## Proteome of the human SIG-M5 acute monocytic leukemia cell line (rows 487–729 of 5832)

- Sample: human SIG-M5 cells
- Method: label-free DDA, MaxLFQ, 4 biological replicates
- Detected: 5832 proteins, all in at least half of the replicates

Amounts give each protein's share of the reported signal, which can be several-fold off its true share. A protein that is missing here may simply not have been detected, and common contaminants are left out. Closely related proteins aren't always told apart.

487. Apoptosis-inducing factor 1, mitochondrial (AIFM1) [O95831]  0.042%
488. N-alpha-acetyltransferase 15, NatA auxiliary subunit (NAA15) [Q9BXJ9]  0.042%
489. 26S proteasome non-ATPase regulatory subunit 1 (PSMD1) [Q99460]  0.042%
490. UDP-glucose:glycoprotein glucosyltransferase 1 (UGGT1) [Q9NYU2]  0.042%
491. Protein PRRC2C (PRRC2C) [Q9Y520]  0.041%
492. Large ribosomal subunit protein eL14 (RPL14) [P50914]  0.041%
493. Microtubule-associated protein RP/EB family member 1 (MAPRE1) [Q15691]  0.041%
494. Ras-related protein Rab-1A (RAB1A) [P62820]  0.041%
495. Ras GTPase-activating-like protein IQGAP2 (IQGAP2) [Q13576]  0.041%
496. SRA stem-loop-interacting RNA-binding protein, mitochondrial (SLIRP) [Q9GZT3]  0.041%
497. Glutamate dehydrogenase 1, mitochondrial (GLUD1) [P00367]  0.041%
498. HEAT repeat-containing protein 1 (HEATR1) [Q9H583]  0.041%
499. Growth factor receptor-bound protein 2 (GRB2) [P62993]  0.041%
500. Cytosolic non-specific dipeptidase (CNDP2) [Q96KP4]  0.041%
501. Flap endonuclease 1 (FEN1) [P39748]  0.041%
502. Receptor-type tyrosine-protein phosphatase C (PTPRC) [P08575]  0.041%
503. 26S proteasome non-ATPase regulatory subunit 6 (PSMD6) [Q15008]  0.04%
504. Heterogeneous nuclear ribonucleoprotein U-like protein 2 (HNRNPUL2) [Q1KMD3]  0.04%
505. Cytosol aminopeptidase (LAP3) [P28838]  0.04%
506. RNA cytidine acetyltransferase (NAT10) [Q9H0A0]  0.04%
507. Twinfilin-2 (TWF2) [Q6IBS0]  0.04%
508. ELAV-like protein 1 (ELAVL1) [Q15717]  0.04%
509. High mobility group nucleosome-binding domain-containing protein 3 (HMGN3) [Q15651]  0.04%
510. Cytochrome c oxidase subunit 5A, mitochondrial (COX5A) [P20674]  0.04%
511. Guanine nucleotide-binding protein G(I)/G(S)/G(T) subunit beta-1 (GNB1) [P62873]  0.04%
512. 26S proteasome regulatory subunit 6B (PSMC4) [P43686]  0.04%
513. ATP synthase peripheral stalk subunit OSCP, mitochondrial (ATP5PO) [P48047]  0.04%
514. Thioredoxin domain-containing protein 5 (TXNDC5) [Q8NBS9]  0.04%
515. Aspartate aminotransferase, mitochondrial (GOT2) [P00505]  0.04%
516. Coatomer subunit beta (COPB1) [P53618]  0.04%
517. Eukaryotic translation initiation factor 4H (EIF4H) [Q15056]  0.04%
518. Serine/arginine repetitive matrix protein 2 (SRRM2) [Q9UQ35]  0.04%
519. Delta(3,5)-Delta(2,4)-dienoyl-CoA isomerase, mitochondrial (ECH1) [Q13011]  0.04%
520. RNA-binding protein 14 (RBM14) [Q96PK6]  0.039%
521. Probable ATP-dependent RNA helicase DDX46 (DDX46) [Q7L014]  0.039%
522. RNA cytosine C(5)-methyltransferase NSUN2 (NSUN2) [Q08J23]  0.039%
523. AP-1 complex subunit beta-1 (AP1B1) [Q10567]  0.039%
524. Coatomer subunit beta' (COPB2) [P35606]  0.039%
525. Nuclear autoantigen Sp-100 (SP100) [P23497]  0.039%
526. 26S proteasome regulatory subunit 7 (PSMC2) [P35998]  0.038%
527. Nascent polypeptide-associated complex subunit alpha, muscle-specific form (NACA) [E9PAV3]  0.038%
528. Serpin B8 (SERPINB8) [P50452]  0.038%
529. Apoptotic chromatin condensation inducer 1 (ACIN1) [S4R3H4]  0.038%
530. Glutathione peroxidase 1 (GPX1) [P07203]  0.038%
531. Transportin-1 (TNPO1) [Q92973]  0.038%
532. ATP-binding cassette sub-family E member 1 (ABCE1) [P61221]  0.038%
533. Progranulin (GRN) [P28799]  0.038%
534. Phosphatidylinositol 3,4,5-trisphosphate 5-phosphatase 1 (INPP5D) [Q92835]  0.038%
535. Sulfide:quinone oxidoreductase, mitochondrial (SQOR) [Q9Y6N5]  0.038%
536. Phenylalanine--tRNA ligase alpha subunit (FARSA) [Q9Y285]  0.038%
537. Ras-related C3 botulinum toxin substrate 2 (RAC2) [P15153]  0.038%
538. Ribosome-binding protein 1 (RRBP1) [Q9P2E9]  0.038%
539. Glutathione S-transferase omega-1 (GSTO1) [P78417]  0.038%
540. Methionine--tRNA ligase, cytoplasmic (MARS1) [P56192]  0.037%
541. Deoxynucleoside triphosphate triphosphohydrolase SAMHD1 (SAMHD1) [Q9Y3Z3]  0.037%
542. Vesicle-associated membrane protein-associated protein A (VAPA) [Q9P0L0]  0.037%
543. Farnesyl pyrophosphate synthase (FDPS) [P14324]  0.037%
544. Small ubiquitin-related modifier 2 (SUMO2) [P61956]  0.037%
545. Large ribosomal subunit protein eL22 (RPL22) [P35268]  0.037%
546. Eukaryotic translation initiation factor 3 subunit E (EIF3E) [P60228]  0.037%
547. Large ribosomal subunit protein eL33 (RPL35A) [P18077]  0.037%
548. 26S proteasome non-ATPase regulatory subunit 7 (PSMD7) [P51665]  0.037%
549. Enoyl-CoA hydratase, mitochondrial (ECHS1) [P30084]  0.037%
550. Extended synaptotagmin-1 (ESYT1) [Q9BSJ8]  0.037%
551. ATPase family AAA domain-containing protein 3A (ATAD3A) [Q9NVI7]  0.037%
552. Caprin-1 (CAPRIN1) [Q14444]  0.037%
553. Histone H2B type 2-E (H2BC21/H2BC11/H2BC3/…) [Q16778]  0.037%
554. Galectin-1 (LGALS1) [P09382]  0.037%
555. Isocitrate dehydrogenase [NADP], mitochondrial (IDH2) [P48735]  0.037%
556. Phosphopentomutase (PGM2) [Q96G03]  0.037%
557. Acidic leucine-rich nuclear phosphoprotein 32 family member B (ANP32B) [Q92688]  0.037%
558. Bcl-2-associated transcription factor 1 (BCLAF1) [Q9NYF8]  0.037%
559. Ubiquitin carboxyl-terminal hydrolase 5 (USP5) [P45974]  0.037%
560. Protein RRP5 homolog (PDCD11) [Q14690]  0.037%
561. 26S proteasome regulatory subunit 10B (PSMC6) [P62333]  0.036%
562. Electron transfer flavoprotein subunit beta (ETFB) [P38117]  0.036%
563. DNA mismatch repair protein Msh6 (MSH6) [P52701]  0.036%
564. Eukaryotic translation initiation factor 3 subunit F (EIF3F) [O00303]  0.036%
565. V-type proton ATPase catalytic subunit A (ATP6V1A) [P38606]  0.036%
566. Apoptosis-associated speck-like protein containing a CARD (PYCARD) [Q9ULZ3]  0.036%
567. Signal recognition particle 9 kDa protein (SRP9) [P49458]  0.036%
568. Nuclear pore complex protein Nup93 (NUP93) [Q8N1F7]  0.036%
569. Signal recognition particle 14 kDa protein (SRP14) [P37108]  0.036%
570. Histone H2A.V (H2AZ2/H2AZ1) [Q71UI9]  0.036%
571. Structural maintenance of chromosomes protein 4 (SMC4) [Q9NTJ3]  0.036%
572. Galectin-9 (LGALS9) [O00182]  0.036%
573. eIF5-mimic protein 2 (BZW1) [Q7L1Q6]  0.036%
574. Large ribosomal subunit protein eL36 (RPL36) [Q9Y3U8]  0.036%
575. Actin-related protein 2/3 complex subunit 3 (ARPC3) [O15145]  0.036%
576. Histone H1.3 (H1-3) [P16402]  0.036%
577. Basigin (BSG) [P35613]  0.036%
578. Structural maintenance of chromosomes flexible hinge domain-containing protein 1 (SMCHD1) [A6NHR9]  0.036%
579. Leucine-rich repeat flightless-interacting protein 1 (LRRFIP1) [Q32MZ4]  0.036%
580. Glyoxalase domain-containing protein 4 (GLOD4) [Q9HC38]  0.036%
581. Small ribosomal subunit protein eS28 (RPS28) [P62857]  0.036%
582. Adenylosuccinate synthetase isozyme 2 (ADSS2) [P30520]  0.036%
583. V-type proton ATPase subunit B, brain isoform (ATP6V1B2) [P21281]  0.036%
584. Eukaryotic translation initiation factor 3 subunit D (EIF3D) [O15371]  0.035%
585. Isoleucine--tRNA ligase, mitochondrial (IARS2) [Q9NSE4]  0.035%
586. Ubiquitin-conjugating enzyme E2 variant 1 (UBE2V1) [Q13404]  0.035%
587. Proteasome activator complex subunit 2 (PSME2) [Q9UL46]  0.035%
588. Eukaryotic translation initiation factor 3 subunit G (EIF3G) [O75821]  0.035%
589. Puromycin-sensitive aminopeptidase (NPEPPS) [P55786]  0.035%
590. Ubiquitin carboxyl-terminal hydrolase 14 (USP14) [P54578]  0.035%
591. Poly(U)-binding-splicing factor PUF60 (PUF60) [Q9UHX1]  0.035%
592. FACT complex subunit SSRP1 (SSRP1) [Q08945]  0.035%
593. La-related protein 1 (LARP1) [Q6PKG0]  0.035%
594. Annexin A5 (ANXA5) [P08758]  0.035%
595. Kinectin (KTN1) [Q86UP2]  0.035%
596. 14-3-3 protein eta (YWHAH) [Q04917]  0.035%
597. Activated RNA polymerase II transcriptional coactivator p15 (SUB1) [P53999]  0.035%
598. Transferrin receptor protein 1 (TFRC) [P02786]  0.035%
599. Cytochrome c oxidase subunit 5B, mitochondrial (COX5B) [P10606]  0.035%
600. Nuclear pore membrane glycoprotein 210 (NUP210) [Q8TEM1]  0.035%
601. SWI/SNF-related matrix-associated actin-dependent regulator of chromatin subfamily A member 5 (SMARCA5) [O60264]  0.035%
602. Tryptophan--tRNA ligase, cytoplasmic (WARS1) [P23381]  0.035%
603. NADH dehydrogenase [ubiquinone] iron-sulfur protein 3, mitochondrial (NDUFS3) [O75489]  0.035%
604. Acidic leucine-rich nuclear phosphoprotein 32 family member E (ANP32E) [Q9BTT0]  0.035%
605. Perilipin-3 (PLIN3) [O60664]  0.035%
606. Coronin-1C (CORO1C) [Q9ULV4]  0.034%
607. Sister chromatid cohesion protein PDS5 homolog B (PDS5B) [Q9NTI5]  0.034%
608. LIM and SH3 domain protein 1 (LASP1) [Q14847]  0.034%
609. Peroxiredoxin-4 (PRDX4) [Q13162]  0.034%
610. RNA-binding protein 8A (RBM8A) [Q9Y5S9]  0.034%
611. Vesicular integral-membrane protein VIP36 (LMAN2) [Q12907]  0.034%
612. Translin (TSN) [Q15631]  0.034%
613. Glutamine amidotransferase-like class 1 domain-containing protein 3, mitochondrial (GATD3) [P0DPI2]  0.034%
614. Mitochondrial import receptor subunit TOM70 (TOMM70) [O94826]  0.034%
615. Enhancer of rudimentary homolog (ERH) [P84090]  0.034%
616. Cytochrome c oxidase subunit 2 (MT-CO2) [P00403]  0.033%
617. Ubiquitin-conjugating enzyme E2 L3 (UBE2L3) [P68036]  0.033%
618. Splicing factor 3A subunit 3 (SF3A3) [Q12874]  0.033%
619. Amino acid transporter heavy chain SLC3A2 (SLC3A2) [P08195]  0.033%
620. Pre-mRNA-processing factor 6 (PRPF6) [O94906]  0.033%
621. Peptidyl-prolyl cis-trans isomerase FKBP1A (FKBP1A) [P62942]  0.033%
622. RNA-binding protein Raly (RALY) [Q9UKM9]  0.033%
623. Importin-4 (IPO4) [Q8TEX9]  0.033%
624. S-formylglutathione hydrolase (ESD) [P10768]  0.033%
625. Barrier-to-autointegration factor (BANF1) [O75531]  0.033%
626. SUMO-activating enzyme subunit 2 (UBA2) [Q9UBT2]  0.033%
627. NHP2-like protein 1 (SNU13) [P55769]  0.033%
628. Eukaryotic translation initiation factor 3 subunit I (EIF3I) [Q13347]  0.033%
629. Regulator of nonsense transcripts 1 (UPF1) [Q92900]  0.033%
630. E3 ubiquitin-protein ligase UBR4 (UBR4) [Q5T4S7]  0.033%
631. Clustered mitochondria protein homolog (CLUH) [O75153]  0.033%
632. Glucose-6-phosphate 1-dehydrogenase (G6PD) [P11413]  0.033%
633. Tubulin-specific chaperone A (TBCA) [O75347]  0.033%
634. U1 small nuclear ribonucleoprotein A (SNRPA) [P09012]  0.032%
635. Beta-2-microglobulin (B2M) [P61769]  0.032%
636. Pyruvate dehydrogenase E1 component subunit alpha, somatic form, mitochondrial (PDHA1) [P08559]  0.032%
637. Coactosin-like protein (COTL1) [Q14019]  0.032%
638. DnaJ homolog subfamily C member 7 (DNAJC7) [Q99615]  0.032%
639. Hsp90 co-chaperone Cdc37 (CDC37) [Q16543]  0.032%
640. Ras-related protein Rab-11A (RAB11A) [P62491]  0.032%
641. Clathrin light chain A (CLTA) [P09496]  0.032%
642. Ras GTPase-activating protein-binding protein 2 (G3BP2) [Q9UN86]  0.032%
643. Dedicator of cytokinesis protein 2 (DOCK2) [Q92608]  0.032%
644. Host cell factor 1 (HCFC1) [P51610]  0.031%
645. Lysosome-associated membrane glycoprotein 1 (LAMP1) [P11279]  0.031%
646. Kinesin-1 heavy chain (KIF5B) [P33176]  0.031%
647. ADP-ribosylation factor-like protein 8B (ARL8B) [Q9NVJ2]  0.031%
648. Ubiquitin-like FUBI-ribosomal protein eS30 fusion protein (FAU) [P62861]  0.031%
649. MICOS complex subunit MIC19 (CHCHD3) [Q9NX63]  0.031%
650. Adenosine kinase (ADK) [P55263]  0.031%
651. 3-ketoacyl-CoA thiolase, mitochondrial (ACAA2) [P42765]  0.031%
652. 26S proteasome non-ATPase regulatory subunit 12 (PSMD12) [O00232]  0.031%
653. Cytoskeleton-associated protein 5 (CKAP5) [Q14008]  0.031%
654. GrpE protein homolog 1, mitochondrial (GRPEL1) [Q9HAV7]  0.031%
655. UV excision repair protein RAD23 homolog B (RAD23B) [P54727]  0.031%
656. Cytochrome c1, heme protein, mitochondrial (CYC1) [P08574]  0.031%
657. Cysteine and histidine-rich domain-containing protein 1 (CHORDC1) [Q9UHD1]  0.031%
658. Septin-2 (SEPTIN2) [Q15019]  0.031%
659. Cullin-4A (CUL4A) [Q13619]  0.031%
660. Condensin complex subunit 1 (NCAPD2) [Q15021]  0.031%
661. Proteasome activator complex subunit 3 (PSME3) [P61289]  0.031%
662. ATP-dependent 6-phosphofructokinase, platelet type (PFKP) [Q01813]  0.031%
663. Peptidyl-prolyl cis-trans isomerase FKBP3 (FKBP3) [Q00688]  0.031%
664. Ubiquitin-associated protein 2-like (UBAP2L) [Q14157]  0.03%
665. 26S proteasome regulatory subunit 6A (PSMC3) [P17980]  0.03%
666. CTP synthase 1 (CTPS1) [P17812]  0.03%
667. Protein arginine N-methyltransferase 1 (PRMT1) [Q99873]  0.03%
668. Scaffold attachment factor B2 (SAFB2) [Q14151]  0.03%
669. Glutaredoxin-3 (GLRX3) [O76003]  0.03%
670. Proteasome subunit beta type-1 (PSMB1) [P20618]  0.03%
671. 2,4-dienoyl-CoA reductase [(3E)-enoyl-CoA-producing], mitochondrial (DECR1) [Q16698]  0.03%
672. Vesicle-fusing ATPase (NSF) [P46459]  0.03%
673. Structural maintenance of chromosomes protein 2 (SMC2) [O95347]  0.03%
674. Thioredoxin reductase 1, cytoplasmic (TXNRD1) [Q16881]  0.03%
675. Lactoylglutathione lyase (GLO1) [Q04760]  0.03%
676. Hexokinase-2 (HK2) [P52789]  0.03%
677. Protein DEK (DEK) [P35659]  0.03%
678. Signal transducer and activator of transcription 1-alpha/beta (STAT1) [P42224]  0.03%
679. Ribose-phosphate pyrophosphokinase 1 (PRPS1) [P60891]  0.03%
680. ATP synthase F(1) complex subunit gamma, mitochondrial (ATP5F1C) [P36542]  0.03%
681. Exosome RNA helicase MTR4 (MTREX) [P42285]  0.03%
682. Protein SON (SON) [P18583]  0.03%
683. 26S proteasome regulatory subunit 8 (PSMC5) [P62195]  0.03%
684. Integrin alpha-L (ITGAL) [P20701]  0.03%
685. Pinin (PNN) [Q9H307]  0.03%
686. Beta-adrenergic receptor kinase 1 (GRK2) [P25098]  0.029%
687. S-phase kinase-associated protein 1 (SKP1) [P63208]  0.029%
688. Proteasome subunit beta type-7 (PSMB7) [Q99436]  0.029%
689. Sideroflexin-1 (SFXN1) [Q9H9B4]  0.029%
690. Transcription elongation regulator 1 (TCERG1) [O14776]  0.029%
691. Bifunctional methylenetetrahydrofolate dehydrogenase/cyclohydrolase, mitochondrial (MTHFD2) [P13995]  0.029%
692. Replication protein A 70 kDa DNA-binding subunit (RPA1) [P27694]  0.029%
693. High mobility group protein B3 (HMGB3) [O15347]  0.029%
694. Prolyl endopeptidase (PREP) [P48147]  0.029%
695. Protein transport protein Sec31A (SEC31A) [O94979]  0.029%
696. Endoplasmic reticulum resident protein 44 (ERP44) [Q9BS26]  0.029%
697. Mitotic checkpoint protein BUB3 (BUB3) [O43684]  0.029%
698. Tubulin beta-4A chain (TUBB4A) [P04350]  0.029%
699. RNA-binding protein 39 (RBM39) [Q14498]  0.029%
700. Ubiquitin carboxyl-terminal hydrolase 7 (USP7) [Q93009]  0.029%
701. eIF5-mimic protein 1 (BZW2) [Q9Y6E2]  0.029%
702. EF-hand domain-containing protein D2 (EFHD2) [Q96C19]  0.029%
703. DnaJ homolog subfamily A member 2 (DNAJA2) [O60884]  0.029%
704. Adapter SH3BGRL (SH3BGRL) [O75368]  0.028%
705. Prosaposin (PSAP) [P07602]  0.028%
706. Thymidylate kinase (DTYMK) [P23919]  0.028%
707. ATP-dependent RNA helicase DHX30 (DHX30) [Q7L2E3]  0.028%
708. Tyrosine-protein kinase SYK (SYK) [P43405]  0.028%
709. Serine/threonine-protein kinase VRK1 (VRK1) [Q99986]  0.028%
710. Heterochromatin protein 1-binding protein 3 (HP1BP3) [Q5SSJ5]  0.028%
711. NADH-ubiquinone oxidoreductase 75 kDa subunit, mitochondrial (NDUFS1) [P28331]  0.028%
712. D-dopachrome decarboxylase (DDT/DDTL) [P30046]  0.028%
713. Adenine phosphoribosyltransferase (APRT) [P07741]  0.028%
714. NAD-dependent malic enzyme, mitochondrial (ME2) [P23368]  0.028%
715. Splicing factor U2AF 35 kDa subunit (U2AF1) [Q01081]  0.028%
716. Spectrin alpha chain, non-erythrocytic 1 (SPTAN1) [Q13813]  0.028%
717. Adenylosuccinate lyase (ADSL) [P30566]  0.028%
718. SWI/SNF complex subunit SMARCC2 (SMARCC2) [Q8TAQ2]  0.028%
719. Succinyl-CoA:3-ketoacid coenzyme A transferase 1, mitochondrial (OXCT1) [P55809]  0.028%
720. Transcription elongation factor A protein 1 (TCEA1) [P23193]  0.028%
721. HLA class I histocompatibility antigen, C alpha chain (HLA-C) [P10321]  0.028%
722. Small nuclear ribonucleoprotein Sm D1 (SNRPD1) [P62314]  0.028%
723. Lysosome-associated membrane glycoprotein 2 (LAMP2) [P13473]  0.027%
724. H/ACA ribonucleoprotein complex subunit DKC1 (DKC1) [O60832]  0.027%
725. Stomatin-like protein 2, mitochondrial (STOML2) [Q9UJZ1]  0.027%
726. Eukaryotic translation initiation factor 3 subunit J (EIF3J) [O75822]  0.027%
727. SUMO-activating enzyme subunit 1 (SAE1) [Q9UBE0]  0.027%
728. Reticulon-4 (RTN4) [Q9NQC3]  0.027%
729. Protein arginine N-methyltransferase 5 (PRMT5) [O14744]  0.027%